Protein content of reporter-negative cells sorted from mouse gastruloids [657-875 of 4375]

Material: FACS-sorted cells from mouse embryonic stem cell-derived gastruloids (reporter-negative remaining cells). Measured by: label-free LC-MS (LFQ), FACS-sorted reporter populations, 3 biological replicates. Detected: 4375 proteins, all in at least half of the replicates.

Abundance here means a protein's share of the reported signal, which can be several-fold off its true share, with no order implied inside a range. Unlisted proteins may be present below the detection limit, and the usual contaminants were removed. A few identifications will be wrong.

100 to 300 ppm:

| Gene name | Protein id | Description |
| --- | --- | --- |
| Abcf1 | Q6P542 | ATP-binding cassette sub-family F member 1 |
| Acin1 | Q9JIX8 | Apoptotic chromatin condensation inducer in the nucleus |
| Actr3 | Q99JY9 | Actin-related protein 3 |
| Adss2 | P46664 | Adenylosuccinate synthetase isozyme 2 |
| Afg2a | Q3UMC0 | ATPase family gene 2 protein homolog A |
| Aimp2 | Q8R010 | Aminoacyl tRNA synthase complex-interacting multifunctional protein 2 |
| Akap12 | Q9WTQ5 | A-kinase anchor protein 12 |
| Aldh18a1 | Q9Z110 | Delta-1-pyrroline-5-carboxylate synthase |
| Aldh7a1 | Q9DBF1 | Alpha-aminoadipic semialdehyde dehydrogenase |
| Aldh9a1 | Q9JLJ2 | 4-trimethylaminobutyraldehyde dehydrogenase |
| Ap1b1 | O35643 | AP-1 complex subunit beta-1 |
| Ap1g1 | P22892 | AP-1 complex subunit gamma-1 |
| Ap2a1 | P17426 | AP-2 complex subunit alpha-1 |
| Ap2a2 | P17427 | AP-2 complex subunit alpha-2 |
| Arpc2 | Q9CVB6 | Actin-related protein 2/3 complex subunit 2 |
| Atp5mf | P56135 | ATP synthase F(0) complex subunit f, mitochondrial |
| Baz1b | Q9Z277 | Tyrosine-protein kinase BAZ1B |
| Bcat1 | P24288 | Branched-chain-amino-acid aminotransferase, cytosolic |
| Bclaf1 | Q8K019 | Bcl-2-associated transcription factor 1 |
| Birc6 | O88738 | Dual E2 ubiquitin-conjugating enzyme/E3 ubiquitin-protein ligase BIRC6 |
| Bop1 | P97452 | Ribosome biogenesis protein BOP1 |
| Brms1 | Q99N20 | Breast cancer metastasis-suppressor 1 homolog |
| Cand2 | Q6ZQ73 | Cullin-associated NEDD8-dissociated protein 2 |
| Casp3 | P70677 | Caspase-3 |
| Cat | P24270 | Catalase |
| Cbx3 | P23198 | Chromobox protein homolog 3 |
| Ccar2 | Q8VDP4 | Cell cycle and apoptosis regulator protein 2 |
| Ckap4 | Q8BMK4 | Cytoskeleton-associated protein 4 |
| Ckb | Q04447 | Creatine kinase B-type |
| Clic1 | Q9Z1Q5 | Chloride intracellular channel protein 1 |
| Cnbp | P53996 | CCHC-type zinc finger nucleic acid binding protein |
| Cndp2 | Q9D1A2 | Cytosolic non-specific dipeptidase |
| Cnn3 | Q9DAW9 | Calponin-3 |
| Cops2 | P61202 | COP9 signalosome complex subunit 2 |
| Cox6c | Q9CPQ1 | Cytochrome c oxidase subunit 6C |
| Cpsf6 | Q6NVF9 | Cleavage and polyadenylation specificity factor subunit 6 |
| Crabp2 | P22935 | Cellular retinoic acid-binding protein 2 |
| Crmp1 | P97427 | Dihydropyrimidinase-related protein 1 |
| Crnkl1 | P63154 | Crooked neck-like protein 1 |
| Csnk2b | P67871 | Casein kinase II subunit beta |
| Ctnnb1 | Q02248 | Catenin beta-1 |
| Ctps1 | P70698 | CTP synthase 1 |
| Cul1 | Q9WTX6 | Cullin-1 |
| Cyb5r3 | Q9DCN2 | NADH-cytochrome b5 reductase 3 |
| Cycs | P62897 | Cytochrome c, somatic |
| Cyp51a1 | Q8K0C4 | Lanosterol 14-alpha demethylase |
| Dbn1 | Q9QXS6 | Drebrin |
| Dcps | Q9DAR7 | m7GpppX diphosphatase |
| Ddx18 | Q8K363 | ATP-dependent RNA helicase DDX18 |
| Ddx19a | Q61655 | ATP-dependent RNA helicase DDX19A |
| Ddx27 | Q921N6 | Probable ATP-dependent RNA helicase DDX27 |
| Ddx42 | Q810A7 | ATP-dependent RNA helicase DDX42 |
| Ddx6 | P54823 | Probable ATP-dependent RNA helicase DDX6 |
| Dlat | Q8BMF4 | Dihydrolipoyllysine-residue acetyltransferase component of pyruvate dehydrogenase complex, mitochondrial |
| Dld | O08749 | Dihydrolipoyl dehydrogenase, mitochondrial |
| Dlst | Q9D2G2 | Dihydrolipoyllysine-residue succinyltransferase component of 2-oxoglutarate dehydrogenase complex, mitochondrial |
| Dnajc8 | Q6NZB0 | DnaJ homolog subfamily C member 8 |
| Dnm1l | Q8K1M6 | Dynamin-1-like protein |
| Dnpep | Q9Z2W0 | Aspartyl aminopeptidase |
| Drg1 | P32233 | Developmentally-regulated GTP-binding protein 1 |
| Drg2 | Q9QXB9 | Developmentally-regulated GTP-binding protein 2 |
| Dut | Q9CQ43 | Deoxyuridine 5'-triphosphate nucleotidohydrolase |
| Dynll2 | Q9D0M5 | Dynein light chain 2, cytoplasmic |
| Edc4 | Q3UJB9 | Enhancer of mRNA-decapping protein 4 |
| Eif2b2 | Q99LD9 | Translation initiation factor eIF2B subunit beta |
| Eif3j2/Eif3j1 | Q66JS6 | Eukaryotic translation initiation factor 3 subunit J-B |
| Eif3k | Q9DBZ5 | Eukaryotic translation initiation factor 3 subunit K |
| Eif5b | Q05D44 | Eukaryotic translation initiation factor 5B |
| Elac2 | Q80Y81 | Zinc phosphodiesterase ELAC protein 2 |
| Elp2 | Q91WG4 | Elongator complex protein 2 |
| Elp3 | Q9CZX0 | Elongator complex protein 3 |
| Eral1 | Q9CZU4 | GTPase Era, mitochondrial |
| Ezr | P26040 | Ezrin |
| Fabp5 | Q05816 | Fatty acid-binding protein 5 |
| Fen1 | P39749 | Flap endonuclease 1 |
| Flnb | Q80X90 | Filamin-B |
| Fubp3 | A2AJ72 | Far upstream element (FUSE) binding protein 3 |
| G3bp2 | P97379 | Ras GTPase-activating protein-binding protein 2 |
| G6pdx | Q00612 | Glucose-6-phosphate 1-dehydrogenase X |
| Glg1 | Q61543 | Golgi apparatus protein 1 |
| Gps1 | Q99LD4 | COP9 signalosome complex subunit 1 |
| Grpel1 | Q99LP6 | GrpE protein homolog 1, mitochondrial |
| H1-0 | P10922 | Histone H1.0 |
| H2az2/H2az1 | Q3THW5 | Histone H2A.V |
| Hadh | Q61425 | Hydroxyacyl-coenzyme A dehydrogenase, mitochondrial |
| Hadha | Q8BMS1 | Trifunctional enzyme subunit alpha, mitochondrial |
| Hars1 | Q8C2D1 | Histidine--tRNA ligase, cytoplasmic |
| Hat1 | Q8BY71 | Histone acetyltransferase type B catalytic subunit |
| Hells | Q60848 | Lymphocyte-specific helicase |
| Hint1 | P70349 | Adenosine 5'-monophosphoramidase HINT1 |
| Hmga1 | P17095 | High mobility group protein HMG-I/HMG-Y |
| Hmgb3 | O54879 | High mobility group protein B3 |
| Hnrnph3 | D3YWT1 | Heterogeneous nuclear ribonucleoprotein H3 |
| Hnrnpll | Q921F4 | Heterogeneous nuclear ribonucleoprotein L-like |
| Hnrnpr | Q8VHM5 | Heterogeneous nuclear ribonucleoprotein Q |
| Hprt1 | P00493 | Hypoxanthine-guanine phosphoribosyltransferase |
| Hsd17b12 | O70503 | Very-long-chain 3-oxoacyl-CoA reductase |
| Hspa14 | Q99M31 | Heat shock 70 kDa protein 14 |
| Ide | Q9JHR7 | Insulin-degrading enzyme |
| Idh2 | P54071 | Isocitrate dehydrogenase [NADP], mitochondrial |
| Idi1 | P58044 | Isopentenyl-diphosphate Delta-isomerase 1 |
| Ipo4 | Q8VI75 | Importin-4 |
| Kif5b | Q61768 | Kinesin-1 heavy chain |
| Kpna3 | O35344 | Importin subunit alpha-4 |
| Letm1 | Q9Z2I0 | Mitochondrial proton/calcium exchanger protein |
| Lhpp | Q9D7I5 | Phospholysine phosphohistidine inorganic pyrophosphate phosphatase |
| Lrrc40 | Q9CRC8 | Leucine-rich repeat-containing protein 40 |
| Luc7l2 | Q7TNC4 | Putative RNA-binding protein Luc7-like 2 |
| Magohb | Q9CQL1 | Protein mago nashi homolog 2 |
| Map4 | P27546 | Microtubule-associated protein 4 |
| Mapre1 | Q61166 | Microtubule-associated protein RP/EB family member 1 |
| Mat2b | Q99LB6 | Methionine adenosyltransferase 2 subunit beta |
| Mrpl12 | Q9DB15 | Large ribosomal subunit protein bL12m |
| Mrto4 | Q9D0I8 | mRNA turnover protein 4 homolog |
| Mta1 | M1VHG3 | Metastasis-associated protein MTA1 isoform 6 |
| Mta2 | Q9R190 | Metastasis-associated protein MTA2 |
| Myef2 | Q8C854 | Myelin expression factor 2 |
| Myg1 | Q9JK81 | MYG1 exonuclease |
| Nap1l4 | Q78ZA7 | Nucleosome assembly protein 1-like 4 |
| Ncbp1 | Q3UYV9 | Nuclear cap-binding protein subunit 1 |
| Npm3 | Q9CPP0 | Nucleoplasmin-3 |
| Nsf | P46460 | Vesicle-fusing ATPase |
| Nt5dc2 | Q91X76 | 5'-nucleotidase domain containing 2 |
| Nup160 | Q9Z0W3 | Nuclear pore complex protein Nup160 |
| Nup85 | Q8R480 | Nuclear pore complex protein Nup85 |
| Nup98 | Q6PFD9 | Nuclear pore complex protein Nup98-Nup96 |
| Nxf1 | Q99JX7 | Nuclear RNA export factor 1 |
| Oga | Q9EQQ9 | Protein O-GlcNAcase |
| Otub1 | Q7TQI3 | Ubiquitin thioesterase OTUB1 |
| Pafah1b1 | P63005 | Platelet-activating factor acetylhydrolase IB subunit beta |
| Pdcd6ip | Q9WU78 | Programmed cell death 6-interacting protein |
| Pdhb | Q9D051 | Pyruvate dehydrogenase E1 component subunit beta, mitochondrial |
| Pds5a | Q6A026 | Sister chromatid cohesion protein PDS5 homolog A |
| Pgls | Q9CQ60 | 6-phosphogluconolactonase |
| Plaa | P27612 | Phospholipase A-2-activating protein |
| Pnn | O35691 | Pinin |
| Pnp | P23492 | Purine nucleoside phosphorylase |
| Polr2e | Q80UW8 | DNA-directed RNA polymerases I, II, and III subunit RPABC1 |
| Ppat | Q8CIH9 | Amidophosphoribosyltransferase |
| Ppp1r7 | Q3UM45 | Protein phosphatase 1 regulatory subunit 7 |
| Ppp2r1b | Q7TNP2 | Serine/threonine-protein phosphatase 2A 65 kDa regulatory subunit A beta isoform |
| Prkcsh | O08795 | Glucosidase 2 subunit beta |
| Prpf31 | Q8CCF0 | U4/U6 small nuclear ribonucleoprotein Prp31 |
| Prpf40a | Q9R1C7 | Pre-mRNA-processing factor 40 homolog A |
| Prpf6 | Q91YR7 | Pre-mRNA-processing factor 6 |
| Prrc2c | S4R2J9 | Proline-rich coiled-coil 2C |
| Psmd4 | Q3ULG4 | 26S proteasome non-ATPase regulatory subunit 4 |
| Psmd5 | Q8BJY1 | 26S proteasome non-ATPase regulatory subunit 5 |
| Pspc1 | Q8R326 | Paraspeckle component 1 |
| Ptbp2 | Q91Z31 | Polypyrimidine tract-binding protein 2 |
| Ptrh2 | Q8R2Y8 | Peptidyl-tRNA hydrolase 2, mitochondrial |
| Pycr2 | Q922Q4 | Pyrroline-5-carboxylate reductase 2 |
| Rab6a | P35279 | Ras-related protein Rab-6A |
| Rab7a | P51150 | Ras-related protein Rab-7a |
| Rac1/Rac2 | P63001 | Ras-related C3 botulinum toxin substrate 1 |
| Rbbp4 | Q60972 | Histone-binding protein RBBP4 |
| Rbm8a | Q9CWZ3 | RNA-binding protein 8A |
| Rcc1 | Q8VE37 | Regulator of chromosome condensation |
| Rdx | P26043 | Radixin |
| Rfc5 | Q9D0F6 | Replication factor C subunit 5 |
| Rif1 | Q6PR54 | Telomere-associated protein RIF1 |
| Rps6ka3 | P18654 | Ribosomal protein S6 kinase alpha-3 |
| Rrbp1 | Q6ZPS0 | Ribosome-binding protein 1 |
| Rrp1 | P56183 | Ribosomal RNA processing protein 1 homolog A |
| Safb | D3YXK2 | Scaffold attachment factor B1 |
| Sap18 | O55128 | Histone deacetylase complex subunit SAP18 |
| Sar1a | P36536 | Small COPII coat GTPase SAR1A |
| Sec31a | Q3UPL0 | Protein transport protein Sec31A |
| Sec61a1 | P61620 | Protein transport protein Sec61 subunit alpha isoform 1 |
| Septin11 | Q8C1B7 | Septin-11 |
| Septin2 | P42208 | Septin-2 |
| Septin7 | E9Q1G8 | Septin |
| Sf1 | Q64213 | Splicing factor 1 |
| Skp1 | Q9WTX5 | S-phase kinase-associated protein 1 |
| Slc25a13 | Q9QXX4 | Electrogenic aspartate/glutamate antiporter SLC25A13, mitochondrial |
| Slc3a2 | P10852 | Amino acid transporter heavy chain SLC3A2 |
| Smc1a | Q9CU62 | Structural maintenance of chromosomes protein 1A |
| Smc3 | Q9CW03 | Structural maintenance of chromosomes protein 3 |
| Smchd1 | Q6P5D8 | Structural maintenance of chromosomes flexible hinge domain-containing protein 1 |
| Smu1 | Q3UKJ7 | WD40 repeat-containing protein SMU1 |
| Snrpe | P62305 | Small nuclear ribonucleoprotein E |
| Snw1 | Q9CSN1 | SNW domain-containing protein 1 |
| Sod1 | P08228 | Superoxide dismutase [Cu-Zn] |
| Son | Q9QX47 | Protein SON |
| Srp54 | P14576 | Signal recognition particle subunit SRP54 |
| Srp72 | F8VQC1 | Signal recognition particle subunit SRP72 |
| Ssbp1 | Q9CYR0 | Single-stranded DNA-binding protein, mitochondrial |
| Sumo2 | P61957 | Small ubiquitin-related modifier 2 |
| Supt5h | O55201 | Transcription elongation factor SPT5 |
| Supt6h | Q62383 | Transcription elongation factor SPT6 |
| Sympk | Q80X82 | Symplekin |
| Tbcd | Q8BYA0 | Tubulin-specific chaperone D |
| Tcea1 | P10711 | Transcription elongation factor A protein 1 |
| Tcerg1 | Q8CGF7 | Transcription elongation regulator 1 |
| Tex10 | Q3URQ0 | Testis-expressed protein 10 |
| Thrap3 | Q569Z6 | Thyroid hormone receptor-associated protein 3 |
| Tmed10 | Q9D1D4 | Transmembrane emp24 domain-containing protein 10 |
| Tomm34 | Q9CYG7 | Mitochondrial import receptor subunit TOM34 |
| Top2b | Q64511 | DNA topoisomerase 2-beta |
| Tuba1a | P68369 | Tubulin alpha-1A chain |
| Tubb2b | Q9CWF2 | Tubulin beta-2B chain |
| Tubb6 | Q922F4 | Tubulin beta-6 chain |
| Txn | P10639 | Thioredoxin |
| Txnl1 | Q8CDN6 | Thioredoxin-like protein 1 |
| U2surp | Q6NV83 | U2 snRNP-associated SURP motif-containing protein |
| Uba6 | Q8C7R4 | Ubiquitin-like modifier-activating enzyme 6 |
| Ubap2l | Q80X50 | Ubiquitin-associated protein 2-like |
| Ube2v2 | Q9D2M8 | Ubiquitin-conjugating enzyme E2 variant 2 |
| Ubr4 | A2AN08 | E3 ubiquitin-protein ligase UBR4 |
| Ubtf | P25976 | Nucleolar transcription factor 1 |
| Uggt1 | Q6P5E4 | UDP-glucose:glycoprotein glucosyltransferase 1 |
| Upp1 | P52624 | Uridine phosphorylase 1 |
| Vbp1 | P61759 | Prefoldin subunit 3 |
| Wars1 | P32921 | Tryptophan--tRNA ligase, cytoplasmic |
| Wdr1 | O88342 | WD repeat-containing protein 1 |
| Wdr12 | Q9JJA4 | Ribosome biogenesis protein WDR12 |
| Wdr36 | Q3TA68 | WD repeat domain 36 |
| Wdr43 | Q6ZQL4 | WD repeat-containing protein 43 |
| Xpnpep1 | Q6P1B1 | Xaa-Pro aminopeptidase 1 |